**Bacillus subtilis Ribonuclease HII (rnhB)**

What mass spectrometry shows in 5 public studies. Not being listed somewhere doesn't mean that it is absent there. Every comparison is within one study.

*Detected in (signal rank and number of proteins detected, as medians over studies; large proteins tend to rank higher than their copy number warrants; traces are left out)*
- cultured cells	rank 1100 of 1700 (4 studies, 780 to 1100)
- pellicle biofilm	rank 1500 of 2500 (1 study)

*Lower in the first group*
- 3% ethanol (60 min) vs untreated, in Bacillus subtilis PY79 wild-type cells: 1.7-fold (n=3)
- 3% ethanol (60 min) vs untreated, in stressosome deletion strain, in Bacillus subtilis PY79 cells with clean deletion of rsbRA-rsbS and all other stressosome components: 1.5-fold (n=3)
- 30 min at 54 °C vs before heat shock, ymcA deletion, in Bacillus subtilis cultures grown in LB medium at 37 °C: 2.6-fold (n=3)
- 20 h vs 8 h of biofilm growth, in pellicle biofilm of Bacillus subtilis NCIB 3610: 1.7-fold (n=3)
- 32 h vs 8 h of biofilm growth, in pellicle biofilm of Bacillus subtilis NCIB 3610: 2-fold (n=3)